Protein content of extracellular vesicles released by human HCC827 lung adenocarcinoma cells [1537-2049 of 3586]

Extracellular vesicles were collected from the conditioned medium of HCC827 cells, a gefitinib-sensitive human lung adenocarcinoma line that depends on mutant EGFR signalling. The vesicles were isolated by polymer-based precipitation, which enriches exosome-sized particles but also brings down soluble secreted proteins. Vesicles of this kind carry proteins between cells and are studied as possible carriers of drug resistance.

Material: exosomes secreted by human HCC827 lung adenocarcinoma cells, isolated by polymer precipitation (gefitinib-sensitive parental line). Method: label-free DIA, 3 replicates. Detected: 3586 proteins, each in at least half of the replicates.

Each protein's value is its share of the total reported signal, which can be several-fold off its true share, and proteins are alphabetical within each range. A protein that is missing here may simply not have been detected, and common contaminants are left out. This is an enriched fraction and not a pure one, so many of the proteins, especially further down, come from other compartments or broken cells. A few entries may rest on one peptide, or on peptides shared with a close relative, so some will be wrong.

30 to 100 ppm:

| Gene name | Protein name |
| --- | --- |
| AAMP | Angio-associated migratory cell protein |
| ABR | Active breakpoint cluster region-related protein |
| ABRACL | Costars family protein ABRACL |
| ABRAXAS1 | BRCA1-A complex subunit Abraxas 1 |
| ACAP2 | Arf-GAP with coiled-coil, ANK repeat and PH domain-containing protein 2 |
| ACIN1 | Apoptotic chromatin condensation inducer in the nucleus |
| ACTL6A | Actin-like protein 6A |
| ACTR10 | Actin-related protein 10 |
| ACTR1B | Beta-centractin |
| ACY1 | Aminoacylase-1 |
| ADAM10 | Disintegrin and metalloproteinase domain-containing protein 10 |
| ADAM17 | Disintegrin and metalloproteinase domain-containing protein 17 |
| ADGRE5 | Adhesion G protein-coupled receptor E5 |
| ADK | Adenosine kinase |
| ADNP | Activity-dependent neuroprotector homeobox protein |
| ADRB2 | Beta-2 adrenergic receptor |
| AGFG1 | Arf-GAP domain and FG repeat-containing protein 1 |
| AGO3 | Protein argonaute-3 |
| AHNAK | Neuroblast differentiation-associated protein AHNAK |
| ANAPC5 | Anaphase-promoting complex subunit 5 |
| ANKRD13A | Ankyrin repeat domain-containing protein 13A |
| ANKRD28 | Serine/threonine-protein phosphatase 6 regulatory ankyrin repeat subunit A |
| ANXA3 | Annexin A3 |
| AOC3 | Amine oxidase [copper-containing] 3 |
| AP1G2 | AP-1 complex subunit gamma-like 2 |
| AP3S1 | AP-3 complex subunit sigma-1 |
| APEH | Acylamino-acid-releasing enzyme |
| APEX1 | DNA repair nuclease/redox regulator APEX1 |
| ARAP1 | Arf-GAP with Rho-GAP domain, ANK repeat and PH domain-containing protein 1 |
| ARFGEF1 | Brefeldin A-inhibited guanine nucleotide-exchange protein 1 |
| ARHGAP1 | Rho GTPase-activating protein 1 |
| ARHGAP12 | Rho GTPase-activating protein 12 |
| ARHGAP35 | Rho GTPase-activating protein 35 |
| ARHGEF7 | Rho guanine nucleotide exchange factor 7 |
| ARL6IP5 | PRA1 family protein 3 |
| ARPC1B | Actin-related protein 2/3 complex subunit 1B |
| ARRB2 | Beta-arrestin-2 |
| ASAP2 | Arf-GAP with SH3 domain, ANK repeat and PH domain-containing protein 2 |
| ATG12 | Ubiquitin-like protein ATG12 |
| ATL3 | Atlastin-3 |
| ATP1A1 | Sodium/potassium-transporting ATPase subunit alpha-1 |
| ATP1B3 | Sodium/potassium-transporting ATPase subunit beta-3 |
| ATP2B1 | Plasma membrane calcium-transporting ATPase 1 |
| ATP6AP1 | V-type proton ATPase subunit S1 |
| ATP9A | Probable phospholipid-transporting ATPase IIA |
| ATPAF1 | ATP synthase mitochondrial F1 complex assembly factor 1 |
| ATR | Serine/threonine-protein kinase ATR |
| AVEN | Cell death regulator Aven |
| BABAM1 | BRISC and BRCA1-A complex member 1 |
| BAIAP2 | BAR/IMD domain-containing adapter protein 2 |
| BAIAP2L1 | BAR/IMD domain-containing adapter protein 2-like 1 |
| BCAM | Basal cell adhesion molecule |
| BCAR1 | Breast cancer anti-estrogen resistance protein 1 |
| BLMH | Bleomycin hydrolase |
| BOLA2 | BolA-like protein 2 |
| BRIX1 | Ribosome biogenesis protein BRX1 homolog |
| BRK1 | Protein BRICK1 |
| C1orf50 | Uncharacterized protein C1orf50 |
| C1RL | Complement C1r subcomponent-like protein |
| CA11 | Carbonic anhydrase-related protein 11 |
| CAPN1 | Calpain-1 catalytic subunit |
| CASP6 | Caspase-6 |
| CAST | Calpastatin |
| CBL | E3 ubiquitin-protein ligase CBL |
| CBS | Cystathionine beta-synthase |
| CCBE1 | Collagen and calcium-binding EGF domain-containing protein 1 |
| CCNB1 | G2/mitotic-specific cyclin-B1 |
| CCZ1B/CCZ1 | Vacuolar fusion protein CCZ1 homolog B |
| CDC16 | Cell division cycle protein 16 homolog |
| CDH3 | Cadherin-3 |
| CDHR2 | Cadherin-related family member 2 |
| CDK2 | Cyclin-dependent kinase 2 |
| CFL2 | Cofilin-2 |
| CHAF1B | Chromatin assembly factor 1 subunit B |
| CHD4 | Chromodomain-helicase-DNA-binding protein 4 |
| CHERP | Calcium homeostasis endoplasmic reticulum protein |
| CHST12 | Carbohydrate sulfotransferase 12 |
| CHST6 | Carbohydrate sulfotransferase 6 |
| CKMT1A | Creatine kinase U-type, mitochondrial |
| CLDN12 | Claudin-12 |
| CLDN4/CLDN3/CLDN9/… | Claudin-4 |
| CLEC11A | C-type lectin domain family 11 member A |
| CLIP1 | CAP-Gly domain-containing linker protein 1 |
| CMPK1 | UMP-CMP kinase |
| CMTR1 | Cap-specific mRNA (nucleoside-2'-O-)-methyltransferase 1 |
| CNBP | CCHC-type zinc finger nucleic acid binding protein |
| CNOT10 | CCR4-NOT transcription complex subunit 10 |
| CNOT3 | CCR4-NOT transcription complex subunit 3 |
| CNOT7 | CCR4-NOT transcription complex subunit 7 |
| COG6 | Conserved oligomeric Golgi complex subunit 6 |
| COG8 | Conserved oligomeric Golgi complex subunit 8 |
| COLGALT1 | Procollagen galactosyltransferase 1 |
| COMMD3 | COMM domain-containing protein 3 |
| COPS7A | COP9 signalosome complex subunit 7a |
| COPZ1 | Coatomer subunit zeta-1 |
| COX6B1 | Cytochrome c oxidase subunit 6B1 |
| CPA1/CPB1 | Carboxypeptidase A1 |
| CPNE8 | Copine-8 |
| CPSF3 | Cleavage and polyadenylation specificity factor subunit 3 |
| CRLF3 | Cytokine receptor-like factor 3 |
| CSDE1 | Cold shock domain-containing protein E1 |
| CSF1 | Macrophage colony-stimulating factor 1 |
| CSNK2A2 | Casein kinase II subunit alpha' |
| CSNK2B | Casein kinase II subunit beta |
| CTBP2 | C-terminal-binding protein 2 |
| CUL4A | Cullin-4A |
| CWC27 | Spliceosome-associated protein CWC27 homolog |
| CXCL5 | C-X-C motif chemokine 5 |
| CYFIP2 | Cytoplasmic FMR1-interacting protein 2 |
| DCAF7 | DDB1- and CUL4-associated factor 7 |
| DCAF8 | DDB1- and CUL4-associated factor 8 |
| DDAH2 | Putative hydrolase DDAH2 |
| DDHD2 | Triacylglycerol hydrolase DDHD2 |
| DDI2 | Protein DDI1 homolog 2 |
| DDX20 | Probable ATP-dependent RNA helicase DDX20 |
| DDX21 | Nucleolar RNA helicase 2 |
| DDX6 | Probable ATP-dependent RNA helicase DDX6 |
| DDX60 | Probable ATP-dependent RNA helicase DDX60 |
| DENND2D | DENN domain-containing protein 2D |
| DENR | Density-regulated protein |
| DIS3 | Exosome complex exonuclease RRP44 |
| DIS3L2 | DIS3-like exonuclease 2 |
| DKC1 | H/ACA ribonucleoprotein complex subunit DKC1 |
| DLG3 | Disks large homolog 3 |
| DMBT1 | Scavenger receptor cysteine-rich domain-containing protein DMBT1 |
| DNAJA2 | DnaJ homolog subfamily A member 2 |
| DNAJB6 | DnaJ homolog subfamily B member 6 |
| DNM3 | Dynamin-3 |
| DOCK6 | Dedicator of cytokinesis protein 6 |
| DPF2 | Zinc finger protein ubi-d4 |
| DPYS | Dihydropyrimidinase |
| DRG1 | Developmentally-regulated GTP-binding protein 1 |
| DSC2 | Desmocollin-2 |
| DSN1 | Kinetochore-associated protein DSN1 homolog |
| DUT | Deoxyuridine 5'-triphosphate nucleotidohydrolase, mitochondrial |
| DYNC1LI1 | Cytoplasmic dynein 1 light intermediate chain 1 |
| DYNLL1 | Dynein light chain 1, cytoplasmic |
| DYNLRB1 | Dynein light chain roadblock-type 1 |
| ECM1 | Extracellular matrix protein 1 |
| EDC4 | Enhancer of mRNA-decapping protein 4 |
| EEA1 | Early endosome antigen 1 |
| EFL1 | Elongation factor-like GTPase 1 |
| EIF2B4 | Translation initiation factor eIF2B subunit delta |
| EIF4E2 | Eukaryotic translation initiation factor 4E type 2 |
| EIF4G2 | Eukaryotic translation initiation factor 4 gamma 2 |
| ELAVL1 | ELAV-like protein 1 |
| EML3 | Echinoderm microtubule-associated protein-like 3 |
| EP300 | Histone acetyltransferase p300 |
| EPHA2 | Ephrin type-A receptor 2 |
| EPPK1 | Epiplakin |
| ERO1A | ERO1-like protein alpha |
| ESD | S-formylglutathione hydrolase |
| EVA1B | Protein eva-1 homolog B |
| EXOC3 | Exocyst complex component 3 |
| EXOC5 | Exocyst complex component 5 |
| EXOC7 | Exocyst complex component 7 |
| EXOSC4 | Exosome complex component RRP41 |
| EXTL2 | Exostosin-like 2 |
| F13A1 | Coagulation factor XIII A chain |
| F8A1 | 40-kDa huntingtin-associated protein |
| FAM20C | Extracellular serine/threonine protein kinase FAM20C |
| FAM50A | Protein FAM50A |
| FBLN5 | Fibulin-5 |
| FCSK | L-fucose kinase |
| FDPS | Farnesyl pyrophosphate synthase |
| FERMT1 | Fermitin family homolog 1 |
| FHOD1 | FH1/FH2 domain-containing protein 1 |
| FIP1L1 | Pre-mRNA 3'-end-processing factor FIP1 |
| FNTA | Protein farnesyltransferase/geranylgeranyltransferase type-1 subunit alpha |
| FSTL1 | Follistatin-related protein 1 |
| FTO | Alpha-ketoglutarate-dependent dioxygenase FTO |
| FYCO1 | FYVE and coiled-coil domain-containing protein 1 |
| GAK | Cyclin-G-associated kinase |
| GALE | UDP-glucose 4-epimerase |
| GALM | Galactose mutarotase |
| GALNT5 | Polypeptide N-acetylgalactosaminyltransferase 5 |
| GBP2 | Guanylate-binding protein 2 |
| GCLM | Glutamate--cysteine ligase regulatory subunit |
| GCNT3 | Beta-1,3-galactosyl-O-glycosyl-glycoprotein beta-1,6-N-acetylglucosaminyltransferase 3 |
| GFUS | GDP-L-fucose synthase |
| GGH | Gamma-glutamyl hydrolase |
| GGPS1 | Geranylgeranyl pyrophosphate synthase |
| GIPC1 | PDZ domain-containing protein GIPC1 |
| GLO1 | Lactoylglutathione lyase |
| GMPPB | Mannose-1-phosphate guanylyltransferase catalytic subunit beta |
| GNA13 | Guanine nucleotide-binding protein subunit alpha-13 |
| GNAQ | Guanine nucleotide-binding protein G(q) subunit alpha |
| GNAS | Guanine nucleotide-binding protein G(s) subunit alpha isoforms short |
| GNB1 | Guanine nucleotide-binding protein G(I)/G(S)/G(T) subunit beta-1 |
| GNB1L | Guanine nucleotide-binding protein subunit beta-like protein 1 |
| GNPNAT1 | Glucosamine 6-phosphate N-acetyltransferase |
| GOLGA3 | Golgin subfamily A member 3 |
| GOT1 | Aspartate aminotransferase, cytoplasmic |
| GPC6 | Glypican-6 |
| GRB2 | Growth factor receptor-bound protein 2 |
| GRHPR | Glyoxylate reductase/hydroxypyruvate reductase |
| GUSB | Beta-glucuronidase |
| GYS1 | Glycogen [starch] synthase, muscle |
| H6PD | GDH/6PGL endoplasmic bifunctional protein |
| HAPLN3 | Hyaluronan and proteoglycan link protein 3 |
| HDAC3 | Histone deacetylase 3 |
| HERC4 | Probable E3 ubiquitin-protein ligase HERC4 |
| HK2 | Hexokinase-2 |
| HMGB1 | High mobility group protein B1 |
| HMGB2 | High mobility group protein B2 |
| HNRNPH3 | Heterogeneous nuclear ribonucleoprotein H3 |
| HNRNPUL1 | Heterogeneous nuclear ribonucleoprotein U-like protein 1 |
| HOMER3 | Homer protein homolog 3 |
| HS6ST2 | Heparan-sulfate 6-O-sulfotransferase 2 |
| HSPBP1 | Hsp70-binding protein 1 |
| IARS2 | Isoleucine--tRNA ligase, mitochondrial |
| IDS | Iduronate 2-sulfatase |
| IFI35 | Interferon-induced 35 kDa protein |
| IGFALS | Insulin-like growth factor-binding protein complex acid labile subunit |
| IGFBP2 | Insulin-like growth factor-binding protein 2 |
| ILKAP | Integrin-linked kinase-associated serine/threonine phosphatase 2C |
| INF2 | Inverted formin-2 |
| INPP4B | Inositol polyphosphate 4-phosphatase type II |
| INPPL1 | Phosphatidylinositol 3,4,5-trisphosphate 5-phosphatase 2 |
| ITGB5 | Integrin beta-5 |
| ITSN1 | Intersectin-1 |
| KATNAL2 | Katanin p60 ATPase-containing subunit A-like 2 |
| KCTD21 | BTB/POZ domain-containing protein KCTD21 |
| KLHDC3 | Kelch domain-containing protein 3 |
| KNTC1 | Kinetochore-associated protein 1 |
| LAMTOR3 | Ragulator complex protein LAMTOR3 |
| LARP1 | La-related protein 1 |
| LDB1 | LIM domain-binding protein 1 |
| LEO1 | RNA polymerase-associated protein LEO1 |
| LIPG | Endothelial lipase |
| LLGL1 | Lethal(2) giant larvae protein homolog 1 |
| LMNB2 | Lamin-B2 |
| LNPEP | Leucyl-cystinyl aminopeptidase |
| LRG1 | Leucine-rich alpha-2-glycoprotein |
| LRRC59 | Leucine-rich repeat-containing protein 59 |
| LRSAM1 | E3 ubiquitin-protein ligase LRSAM1 |
| LSM1 | U6 snRNA-associated Sm-like protein LSm1 |
| LY96 | Lymphocyte antigen 96 |
| LYPLAL1 | Lysophospholipase-like protein 1 |
| MAD2L1 | Mitotic spindle assembly checkpoint protein MAD2A |
| MALT1 | Mucosa-associated lymphoid tissue lymphoma translocation protein 1 |
| MAN2C1 | Alpha-mannosidase 2C1 |
| MAP1S | Microtubule-associated protein 1S |
| MAP2K1 | Dual specificity mitogen-activated protein kinase kinase 1 |
| MAPKAPK3 | MAP kinase-activated protein kinase 3 |
| MB | Myoglobin |
| MCAM | Cell surface glycoprotein MUC18 |
| MED23 | Mediator of RNA polymerase II transcription subunit 23 |
| MED4 | Mediator of RNA polymerase II transcription subunit 4 |
| METAP1 | Methionine aminopeptidase 1 |
| METAP2 | Methionine aminopeptidase 2 |
| METTL14 | N(6)-adenosine-methyltransferase non-catalytic subunit METTL14 |
| MGAM | Maltase-glucoamylase |
| MGLL | Monoglyceride lipase |
| MIF | Macrophage migration inhibitory factor |
| MITD1 | MIT domain-containing protein 1 |
| MLH1 | DNA mismatch repair protein Mlh1 |
| MMP15 | Matrix metalloproteinase-15 |
| MMP2 | 72 kDa type IV collagenase |
| MPG | DNA-3-methyladenine glycosylase |
| MPI | Mannose-6-phosphate isomerase |
| MRI1 | Methylthioribose-1-phosphate isomerase |
| MTHFR | Methylenetetrahydrofolate reductase (NADPH) |
| MUC16 | Mucin-16 |
| MUC4 | Mucin-4 |
| MVD | Diphosphomevalonate decarboxylase |
| MX1 | Interferon-induced GTP-binding protein Mx1 |
| MYCBP | c-Myc-binding protein |
| MYO1B | Unconventional myosin-Ib |
| MYO1E | Unconventional myosin-Ie |
| NAA25 | N-alpha-acetyltransferase 25, NatB auxiliary subunit |
| NAGK | N-acetyl-D-glucosamine kinase |
| NAP1L4 | Nucleosome assembly protein 1-like 4 |
| NCAPD2 | Condensin complex subunit 1 |
| NDE1 | Nuclear distribution protein nudE homolog 1 |
| NDOR1 | NADPH-dependent diflavin oxidoreductase 1 |
| NDRG3 | Protein NDRG3 |
| NEDD4 | E3 ubiquitin-protein ligase NEDD4 |
| NEDD4L | E3 ubiquitin-protein ligase NEDD4-like |
| NEK9 | Serine/threonine-protein kinase Nek9 |
| NIT2 | Omega-amidase NIT2 |
| NLGN4X/NLGN4Y/NLGN2/… | Neuroligin-4, X-linked |
| NOL11 | Nucleolar protein 11 |
| NONO | Non-POU domain-containing octamer-binding protein |
| NPTX1 | Neuronal pentraxin-1 |
| NRBP1 | Nuclear receptor-binding protein |
| NSL1 | Kinetochore-associated protein NSL1 homolog |
| NTAQ1 | Protein N-terminal glutamine amidohydrolase |
| NUDT15 | Nucleotide triphosphate diphosphatase NUDT15 |
| NUDT21 | Cleavage and polyadenylation specificity factor subunit 5 |
| NUDT5 | ADP-sugar pyrophosphatase |
| NUP155 | Nuclear pore complex protein Nup155 |
| NUP160 | Nuclear pore complex protein Nup160 |
| NUP58 | Nucleoporin p58/p45 |
| NUP62 | Nuclear pore glycoprotein p62 |
| NXF1 | Nuclear RNA export factor 1 |
| ODR4 | Protein odr-4 homolog |
| OGFOD1 | Prolyl 3-hydroxylase OGFOD1 |
| OSBPL10 | Oxysterol-binding protein-related protein 10 |
| OSGEP | tRNA N6-adenosine threonylcarbamoyltransferase |
| OSTF1 | Osteoclast-stimulating factor 1 |
| OXSM | 3-oxoacyl-[acyl-carrier-protein] synthase, mitochondrial |
| OXSR1 | Serine/threonine-protein kinase OSR1 |
| PABPN1 | Polyadenylate-binding protein 2 |
| PACSIN2 | Protein kinase C and casein kinase substrate in neurons protein 2 |
| PACSIN3 | Protein kinase C and casein kinase substrate in neurons protein 3 |
| PAFAH1B3 | Platelet-activating factor acetylhydrolase IB subunit alpha1 |
| PAPSS2 | Bifunctional 3'-phosphoadenosine 5'-phosphosulfate synthase 2 |
| PARK7 | Parkinson disease protein 7 |
| PBDC1 | Protein PBDC1 |
| PCBP1 | Poly(rC)-binding protein 1 |
| PCDHB12 | Protocadherin beta-12 |
| PCDHB18P | Putative protocadherin beta-18 |
| PCID2 | PCI domain-containing protein 2 |
| PCIF1 | mRNA (2'-O-methyladenosine-N(6)-)-methyltransferase |
| PCYT2 | Ethanolamine-phosphate cytidylyltransferase |
| PDCL3 | Phosducin-like protein 3 |
| PDE12 | 2',5'-phosphodiesterase 12 |
| PDIA4 | Protein disulfide-isomerase A4 |
| PDIA5 | Protein disulfide-isomerase A5 |
| PDLIM1 | PDZ and LIM domain protein 1 |
| PDS5B | Sister chromatid cohesion protein PDS5 homolog B |
| PEBP1 | Phosphatidylethanolamine-binding protein 1 |
| PELP1 | Proline-, glutamic acid- and leucine-rich protein 1 |
| PEPD | Xaa-Pro dipeptidase |
| PGRMC1 | Membrane-associated progesterone receptor component 1 |
| PHKB | Phosphorylase b kinase regulatory subunit beta |
| PHLDA1 | Pleckstrin homology-like domain family A member 1 |
| PIK3R1 | Phosphatidylinositol 3-kinase regulatory subunit alpha |
| PIK3R4 | Phosphoinositide 3-kinase regulatory subunit 4 |
| PITPNB | Phosphatidylinositol transfer protein beta isoform |
| PKLR | Pyruvate kinase PKLR |
| PLAA | Phospholipase A-2-activating protein |
| PLCB3 | 1-phosphatidylinositol 4,5-bisphosphate phosphodiesterase beta-3 |
| POLD2 | DNA polymerase delta subunit 2 |
| POLR2B | DNA-directed RNA polymerase II subunit RPB2 |
| POLR2G | DNA-directed RNA polymerase II subunit RPB7 |
| POLR3B | DNA-directed RNA polymerase III subunit RPC2 |
| PON1 | Serum paraoxonase/arylesterase 1 |
| POP5 | Ribonuclease P/MRP protein subunit POP5 |
| PPA2 | Inorganic pyrophosphatase 2, mitochondrial |
| PPCS | Phosphopantothenate--cysteine ligase |
| PPIG | Peptidyl-prolyl cis-trans isomerase G |
| PPIL4 | Peptidyl-prolyl cis-trans isomerase-like 4 |
| PPP1R12A | Protein phosphatase 1 regulatory subunit 12A |
| PPP2R5C | Serine/threonine-protein phosphatase 2A 56 kDa regulatory subunit gamma isoform |
| PPP3CB | Serine/threonine-protein phosphatase 2B catalytic subunit beta isoform |
| PPP5C | Serine/threonine-protein phosphatase 5 |
| PRKACA | cAMP-dependent protein kinase catalytic subunit alpha |
| PRKACB | cAMP-dependent protein kinase catalytic subunit beta |
| PRMT3 | Protein arginine N-methyltransferase 3 |
| PRPS2 | Ribose-phosphate pyrophosphokinase 2 |
| PSAT1 | Phosphoserine aminotransferase |
| PTER | N-acetyltaurine hydrolase |
| PTGES3 | Prostaglandin E synthase 3 |
| PTK2 | Focal adhesion kinase 1 |
| PTPRS | Receptor-type tyrosine-protein phosphatase S |
| PUM3 | Pumilio homolog 3 |
| PWP1 | Periodic tryptophan protein 1 homolog |
| PWWP2A | PWWP domain-containing protein 2A |
| PXN | Paxillin |
| PYCR3 | Pyrroline-5-carboxylate reductase 3 |
| QNG1 | Queuosine 5'-phosphate N-glycosylase/hydrolase |
| RAB11B | Ras-related protein Rab-11B |
| RAB1B | Ras-related protein Rab-1B |
| RAB3D | Ras-related protein Rab-3D |
| RAB3GAP1 | Rab3 GTPase-activating protein catalytic subunit |
| RAB8A | Ras-related protein Rab-8A |
| RABGAP1 | Rab GTPase-activating protein 1 |
| RABGAP1L | Rab GTPase-activating protein 1-like |
| RABGEF1 | Rab5 GDP/GTP exchange factor |
| RACGAP1 | Rac GTPase-activating protein 1 |
| RAD21 | Double-strand-break repair protein rad21 homolog |
| RAD50 | DNA repair protein RAD50 |
| RAE1 | mRNA export factor RAE1 |
| RALGAPA2 | Ral GTPase-activating protein subunit alpha-2 |
| RALGAPB | Ral GTPase-activating protein subunit beta |
| RANBP2 | E3 SUMO-protein ligase RanBP2 |
| RANGAP1 | Ran GTPase-activating protein 1 |
| RAP1GDS1 | Rap1 GTPase-GDP dissociation stimulator 1 |
| RAP2B | Ras-related protein Rap-2b |
| RAPH1 | Ras-associated and pleckstrin homology domains-containing protein 1 |
| RBM12 | RNA-binding protein 12 |
| REEP6 | Receptor expression-enhancing protein 6 |
| RELCH | RAB11-binding protein RELCH |
| RENBP | N-acylglucosamine 2-epimerase |
| RIGI | Antiviral innate immune response receptor RIG-I |
| RIPK2 | Receptor-interacting serine/threonine-protein kinase 2 |
| RNMT | mRNA cap guanine-N(7) methyltransferase |
| RNPS1 | RNA-binding protein with serine-rich domain 1 |
| RPL10A | Large ribosomal subunit protein uL1 |
| RPL18 | Large ribosomal subunit protein eL18 |
| RPL18A | Large ribosomal subunit protein eL20 |
| RPL6 | Large ribosomal subunit protein eL6 |
| RPN1 | Dolichyl-diphosphooligosaccharide--protein glycosyltransferase subunit 1 |
| RPS11 | Small ribosomal subunit protein uS17 |
| RPS12 | Small ribosomal subunit protein eS12 |
| RPS13 | Small ribosomal subunit protein uS15 |
| RPS17 | Small ribosomal subunit protein eS17 |
| RPS7 | Small ribosomal subunit protein eS7 |
| RPUSD2 | Pseudouridylate synthase RPUSD2 |
| RRAS2 | Ras-related protein R-Ras2 |
| RRM1 | Ribonucleoside-diphosphate reductase large subunit |
| RSPRY1 | RING finger and SPRY domain-containing protein 1 |
| RXRA | Retinoic acid receptor RXR-alpha |
| SAAL1 | Protein SAAL1 |
| SCAI | Protein SCAI |
| SCLY | Selenocysteine lyase |
| SCYL1 | N-terminal kinase-like protein |
| SDHA | Succinate dehydrogenase [ubiquinone] flavoprotein subunit, mitochondrial |
| SEC16A | Protein transport protein Sec16A |
| SEMA3E | Semaphorin-3E |
| SEMA7A | Semaphorin-7A |
| SERBP1 | SERPINE1 mRNA-binding protein 1 |
| SERPINA10 | Protein Z-dependent protease inhibitor |
| SERPINA3 | Alpha-1-antichymotrypsin |
| SHBG | Sex hormone-binding globulin |
| SHPK | Sedoheptulokinase |
| SIN3A | Paired amphipathic helix protein Sin3a |
| SIRT5 | NAD-dependent protein deacylase sirtuin-5, mitochondrial |
| SLC1A4 | Neutral amino acid transporter A |
| SLC44A2 | Choline transporter-like protein 2 |
| SLC4A1AP | Kanadaptin |
| SMARCA4 | SWI/SNF-related matrix-associated actin-dependent regulator of chromatin subfamily A member 4 |
| SMARCC2 | SWI/SNF complex subunit SMARCC2 |
| SMYD1 | Histone-lysine N-methyltransferase SMYD1 |
| SNX27 | Sorting nexin-27 |
| SOS1 | Son of sevenless homolog 1 |
| SPOCK1 | Testican-1 |
| SPP2 | Secreted phosphoprotein 24 |
| SRGAP2 | SLIT-ROBO Rho GTPase-activating protein 2 |
| SRP19 | Signal recognition particle 19 kDa protein |
| SRP54 | Signal recognition particle subunit SRP54 |
| ST13/ST13P4 | Hsc70-interacting protein |
| STAM2 | Signal transducing adapter molecule 2 |
| STAT3 | Signal transducer and activator of transcription 3 |
| STAT5B | Signal transducer and activator of transcription 5B |
| STRN3 | Striatin-3 |
| STXBP1 | Syntaxin-binding protein 1 |
| SWAP70 | Switch-associated protein 70 |
| TAF15 | TATA-binding protein-associated factor 2N |
| TAOK1 | Serine/threonine-protein kinase TAO1 |
| TBC1D24 | TBC1 domain family member 24 |
| TBC1D8B | TBC1 domain family member 8B |
| TDP1 | Tyrosyl-DNA phosphodiesterase 1 |
| TES | Testin |
| TFPI | Tissue factor pathway inhibitor |
| THSD4 | Thrombospondin type-1 domain-containing protein 4 |
| THUMPD1 | THUMP domain-containing protein 1 |
| TLE3 | Transducin-like enhancer protein 3 |
| TM9SF2 | Transmembrane 9 superfamily member 2 |
| TM9SF3 | Transmembrane 9 superfamily member 3 |
| TM9SF4 | Transmembrane 9 superfamily member 4 |
| TNFRSF6B | Tumor necrosis factor receptor superfamily member 6B |
| TNIP1 | TNFAIP3-interacting protein 1 |
| TOR1B | Torsin-1B |
| TP53RK | EKC/KEOPS complex subunit TP53RK |
| TPD52 | Tumor protein D52 |
| TPD52L2 | Tumor protein D54 |
| TPST2 | Protein-tyrosine sulfotransferase 2 |
| TRADD | Tumor necrosis factor receptor type 1-associated DEATH domain protein |
| TRAF2 | TNF receptor-associated factor 2 |
| TRIO | Triple functional domain protein |
| TRIOBP | TRIO and F-actin-binding protein |
| TRMT112 | Multifunctional methyltransferase subunit TRM112-like protein |
| TSEN34 | tRNA-splicing endonuclease subunit Sen34 |
| TSKU | Tsukushi |
| TSPAN3 | Tetraspanin-3 |
| TSPAN6 | Tetraspanin-6 |
| TTC5 | Tetratricopeptide repeat protein 5 |
| TTYH3 | Protein tweety homolog 3 |
| TUBB1 | Tubulin beta-1 chain |
| U2AF1 | Splicing factor U2AF 35 kDa subunit |
| U2AF2 | Splicing factor U2AF 65 kDa subunit |
| UAP1L1 | UDP-N-acetylhexosamine pyrophosphorylase-like protein 1 |
| UBE2L3 | Ubiquitin-conjugating enzyme E2 L3 |
| UBE2M | NEDD8-conjugating enzyme Ubc12 |
| UBE2N | Ubiquitin-conjugating enzyme E2 N |
| UBE4B | Ubiquitin conjugation factor E4 B |
| UBLCP1 | Ubiquitin-like domain-containing CTD phosphatase 1 |
| UBR7 | Putative E3 ubiquitin-protein ligase UBR7 |
| UBXN7 | UBX domain-containing protein 7 |
| UMPS | Uridine 5'-monophosphate synthase |
| UPP1 | Uridine phosphorylase 1 |
| USP15 | Ubiquitin carboxyl-terminal hydrolase 15 |
| USP28 | Ubiquitin carboxyl-terminal hydrolase 28 |
| USP39 | Ubiquitin carboxyl-terminal hydrolase 39 |
| USP4 | Ubiquitin carboxyl-terminal hydrolase 4 |
| UTP15 | U3 small nucleolar RNA-associated protein 15 homolog |
| UTP25 | U3 small nucleolar RNA-associated protein 25 homolog |
| UTP4 | U3 small nucleolar RNA-associated protein 4 homolog |
| VDAC1 | Non-selective voltage-gated ion channel VDAC1 |
| VIPAS39 | Spermatogenesis-defective protein 39 homolog |
| VPS50 | Syndetin |
| VPS52 | Vacuolar protein sorting-associated protein 52 homolog |
| VPS53 | Vacuolar protein sorting-associated protein 53 homolog |
| VRK1 | Serine/threonine-protein kinase VRK1 |
| WARS1 | Tryptophan--tRNA ligase, cytoplasmic |
| WASHC5 | WASH complex subunit 5 |
| WDFY1 | WD repeat and FYVE domain-containing protein 1 |
| WDR36 | WD repeat-containing protein 36 |
| WDR46 | WD repeat-containing protein 46 |
| WDR81 | WD repeat-containing protein 81 |
| WDR82 | WD repeat-containing protein 82 |
| WIPI2 | WD repeat domain phosphoinositide-interacting protein 2 |
| WRAP53 | Telomerase Cajal body protein 1 |
| WTAP | Pre-mRNA-splicing regulator WTAP |
| XYLT2 | Xylosyltransferase 2 |
| YJU2 | Splicing factor YJU2 |
| YTHDF1 | YTH domain-containing family protein 1 |
| ZFPL1 | Zinc finger protein-like 1 |
| ZNF800 | Zinc finger protein 800 |
| ZW10 | Centromere/kinetochore protein zw10 homolog |